# Equus caballus Nuclear casein kinase and cyclin dependent kinase substrate 1 (NUCKS1) [A0A3Q2HS96]

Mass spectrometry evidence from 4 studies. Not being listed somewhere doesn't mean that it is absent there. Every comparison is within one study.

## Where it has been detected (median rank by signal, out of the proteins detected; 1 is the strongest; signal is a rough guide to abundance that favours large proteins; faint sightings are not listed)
* endometrium; rank 270 of 2000 (1 study)
* superficial digital flexor tendon; rank 850 of 4600 (1 study)
* common digital extensor tendon; rank 1100 of 3800 (1 study)
* left ventricle; rank 1400 of 4500 (1 study)
* deep digital flexor tendon; rank 1400 of 3900 (1 study)
* right ventricle; rank 1600 of 4600 (1 study)
* right atrium; rank 1700 of 4800 (1 study)
* left atrium; rank 1700 of 4500 (1 study)
* articular cartilage; rank 1600 of 3000 (1 study)